## hemC Porphobilinogen deaminase in Bacillus subtilis

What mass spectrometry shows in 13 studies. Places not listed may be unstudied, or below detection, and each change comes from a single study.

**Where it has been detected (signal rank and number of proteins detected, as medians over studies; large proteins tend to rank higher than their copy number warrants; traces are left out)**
- spores and germinating cells | no. 430 of 1500 (1 study)
- cultured cells | no. 610 of 1700 (8 studies, middle half 460 to 760)
- pellicle biofilm | no. 900 of 2500 (1 study)
- spores | no. 730 of 1500 (2 studies, 560 to 910)

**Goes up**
- cytosolic proteins of Bacillus subtilis 168 trp+ grown in Belitsky minimal medium | 1 mM diamide for 1 h vs untreated control | 3.5× (n=3)
- Bacillus subtilis 168 cells grown in LB | ymcA deletion vs (p)ppGpp0 parent, late exponential phase | 1.9× (n=4)